## Sad1-interacting factor 2 (sif2) in Schizosaccharomyces pombe

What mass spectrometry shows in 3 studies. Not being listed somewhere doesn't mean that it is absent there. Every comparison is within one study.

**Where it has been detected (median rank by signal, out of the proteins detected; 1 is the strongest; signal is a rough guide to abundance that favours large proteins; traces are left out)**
- cultured cells | rank 1400 of 2400 (1 study)

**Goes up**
- phosphate-free medium for 24 h vs before starvation [Schizosaccharomyces pombe whole-cell lysates]: 1.9-fold

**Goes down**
- phosphate starvation for 12 h vs phosphate-replete medium [culture medium of Schizosaccharomyces pombe cells grown in defined synthetic medium for 12 h]: 2.8-fold (n=3)